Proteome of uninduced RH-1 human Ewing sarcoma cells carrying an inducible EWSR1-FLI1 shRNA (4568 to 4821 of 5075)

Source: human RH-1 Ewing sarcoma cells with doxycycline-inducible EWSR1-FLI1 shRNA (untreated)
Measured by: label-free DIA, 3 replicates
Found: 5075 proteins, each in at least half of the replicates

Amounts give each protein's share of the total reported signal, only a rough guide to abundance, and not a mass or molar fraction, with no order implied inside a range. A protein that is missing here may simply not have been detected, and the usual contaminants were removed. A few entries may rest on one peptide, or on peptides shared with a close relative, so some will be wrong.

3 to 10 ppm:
ABCC9 [O60706]
ABHD14B [Q96IU4]
ARHGEF6 [Q15052]
B3GLCT [Q6Y288]
BCKDK [O14874]
BCL2L1 [Q07817]
C5orf24 [Q7Z6I8]
CAMK4 [Q16566]
CASP6 [P55212]
CCNB2 [O95067]
CD101 [Q93033]
CD151 [P48509]
CDYL [Q9Y232]
CFAP74 [Q9C0B2]
CGNL1 [Q0VF96]
CHEK2 [O96017]
CRELD2 [Q6UXH1]
CYSTM1 [Q9H1C7]
ERCC3 [P19447]
F2R [P25116]
FAM169A [Q9Y6X4]
FASTKD3 [Q14CZ7]
FBXO3 [Q9UK99]
FER [P16591]
FHL1 [Q13642]
FKBP14 [Q9NWM8]
GMPR [P36959]
GPALPP1 [Q8IXQ4]
HELZ2 [Q9BYK8]
HLA-B [P01889]
HSD17B8 [Q92506]
JADE3 [Q92613]
KAT6A [Q92794]
KDELR1 [P24390]
KNOP1 [Q1ED39]
KYAT1 [Q16773]
LAMTOR3 [Q9UHA4]
LAMTOR4 [Q0VGL1]
LRCH1 [Q9Y2L9]
MAIP1 [Q8WWC4]
MED27 [Q6P2C8]
MTG2 [Q9H4K7]
MVB12A [Q96EY5]
NSRP1 [Q9H0G5]
NUMBL [Q9Y6R0]
PDLIM1 [O00151]
PHC1 [P78364]
PHKB [Q93100]
PIK3C2B [O00750]
PRRX1 [P54821]
RAC2 [P15153]
RAD51 [Q06609]
RNF25 [Q96BH1]
RPAP1 [Q9BWH6]
SCRN3 [Q0VDG4]
SLC7A6 [Q92536]
SORBS1 [Q9BX66]
TACC1 [O75410]
TAF4 [O00268]
TIPIN [Q9BVW5]
TMEM177 [Q53S58]
TSEN34 [Q9BSV6]
TSPAN13 [O95857]
TSPAN5 [P62079]
VAMP4 [O75379]
WARS2 [Q9UGM6]
WRN [Q14191]
ZNF292 [O60281]
ZNF451 [Q9Y4E5]

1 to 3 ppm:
ABAT [P80404]
ABCB10 [Q9NRK6]
ABL1 [P00519]
ACTR5 [Q9H9F9]
ADAP2 [Q9NPF8]
ADGRE5 [P48960]
AFF4 [Q9UHB7]
AIF1L [Q9BQI0]
AKT1 [P31749]
ALG8 [Q9BVK2]
ALKBH4 [Q9NXW9]
APIP [Q96GX9]
ARHGEF15 [O94989]
ASB6 [Q9NWX5]
ATG4C [Q96DT6]
ATP5IF1 [Q9UII2]
BACE2 [Q9Y5Z0]
BCKDHA [P12694]
BECN1 [Q14457]
BGN [P21810]
BRD9 [Q9H8M2]
BRMS1 [Q9HCU9]
BSDC1 [Q9NW68]
BTNL9 [Q6UXG8]
C2orf76 [Q3KRA6]
CADPS2 [Q86UW7]
CAMLG [P49069]
CBX2 [Q14781]
CDK3 [Q00526]
CEP43 [O95684]
CERS4 [Q9HA82]
CLASRP [Q8N2M8]
CMTM6 [Q9NX76]
COQ8B [Q96D53]
CORO7 [P57737]
CP [P00450]
CREG1 [O75629]
CRIPT [Q9P021]
DBI [P07108]
DCAKD [Q8WVC6]
DCHS1 [Q96JQ0]
DDAH1 [O94760]
DDX60 [Q8IY21]
DENND6A [Q8IWF6]
DGCR8 [Q8WYQ5]
DNASE2 [O00115]
DYNLT1 [P63172]
EIF1 [P41567]
EMP3 [P54852]
EPDR1 [Q9UM22]
EPHB2 [P29323]
EPN2 [O95208]
FAM111B [Q6SJ93]
FBXO21 [O94952]
FBXW2 [Q9UKT8]
FN3K [Q9H479]
FSTL1 [Q12841]
FYCO1 [Q9BQS8]
GARIN4 [Q8IYT1]
GCSH [P23434]
GPC6 [Q9Y625]
GREB1L [Q9C091]
HACD2 [Q6Y1H2]
HOOK1 [Q9UJC3]
HOOK2 [Q96ED9]
IGSF3 [O75054]
INAFM2 [P0DMQ5]
INO80 [Q9ULG1]
INSR [P06213]
KATNAL1 [Q9BW62]
KBTBD11 [O94819]
KCT2 [Q8NC54]
KCTD10 [Q9H3F6]
KDELR2 [P33947]
KGD4 [P82909]
KIAA1143 [Q96AT1]
KLF16 [Q9BXK1]
LEPR [P48357]
LEPROTL1 [O95214]
LIN28B [Q6ZN17]
LSM6 [P62312]
LTBR [P36941]
MAD2L1BP [Q15013]
MARS2 [Q96GW9]
MEA1 [Q16626]
METTL14 [Q9HCE5]
MGARP [Q8TDB4]
MICOS10 [Q5TGZ0]
MID1 [O15344]
MMADHC [Q9H3L0]
MPC2 [O95563]
MPHOSPH8 [Q99549]
MSMO1 [Q15800]
MTSS2 [Q765P7]
MYL6B [P14649]
NAF1 [Q96HR8]
NCAM1 [P13591]
NCKIPSD [Q9NZQ3]
NCOA3 [Q9Y6Q9]
NEMP1 [O14524]
NFIX [Q14938]
NFYB [P25208]
NOL3 [O60936]
NRBF2 [Q96F24]
NRGN [Q92686]
NUCB2 [P80303]
OTUD5 [Q96G74]
P4HA2 [O15460]
PAXIP1 [Q6ZW49]
PDP1 [Q9P0J1]
PECR [Q9BY49]
PEX10 [O60683]
PEX11B [O96011]
PIAS1 [O75925]
PKP2 [Q99959]
PLEKHA2 [Q9HB19]
PLEKHA7 [Q6IQ23]
PLSCR1 [O15162]
PLXNA1 [Q9UIW2]
PODXL [O00592]
POU2F1 [P14859]
PPP1R2 [P41236]
PRNP [P04156]
PRUNE1 [Q86TP1]
PSRC1 [Q6PGN9]
PSTPIP2 [Q9H939]
RAB29 [O14966]
RAD1 [O60671]
RAD17 [O75943]
RAF1 [P04049]
RBL1 [P28749]
RICTOR [Q6R327]
RILPL1 [Q5EBL4]
RINT1 [Q6NUQ1]
RLF [Q13129]
RNF214 [Q8ND24]
ROGDI [Q9GZN7]
RRAGA [Q7L523]
RRAGB [Q5VZM2]
RRAGC [Q9HB90]
S100B [P04271]
SALL2 [Q9Y467]
SETDB1 [Q15047]
SHANK2 [Q9UPX8]
SLBP [Q14493]
SLC19A3 [Q9BZV2]
SLC35B1 [P78383]
SLMAP [Q14BN4]
SMAD5 [Q99717]
SMIM20 [Q8N5G0]
SNUPN [O95149]
SNX7 [Q9UNH6]
SPECC1 [Q5M775]
STEAP1 [Q9UHE8]
SV2A [Q7L0J3]
TBPL1 [P62380]
TCP11L1 [Q9NUJ3]
THAP11 [Q96EK4]
THSD4 [Q6ZMP0]
TIMM17A [Q99595]
TMEM120A [Q9BXJ8]
TNFAIP8 [O95379]
TOP3A [Q13472]
TRAPPC1 [Q9Y5R8]
TRHDE [Q9UKU6]
TRUB2 [O95900]
TSPYL5 [Q86VY4]
TSSC4 [Q9Y5U2]
TXNDC15 [Q96J42]
UBE3B [Q7Z3V4]
UQCRH [P07919]
VPS37A [Q8NEZ2]
VPS37B [Q9H9H4]
WAC [Q9BTA9]
WASHC3 [Q9Y3C0]
WDR47 [O94967]
WDR83 [Q9BRX9]
YEATS2 [Q9ULM3]
ZBTB33 [Q86T24]
ZIC2 [O95409]
ZNF197 [O14709]
ZNF217 [O75362]
ZNF24 [P17028]
ZNF516 [Q92618]
ZNF710 [Q8N1W2]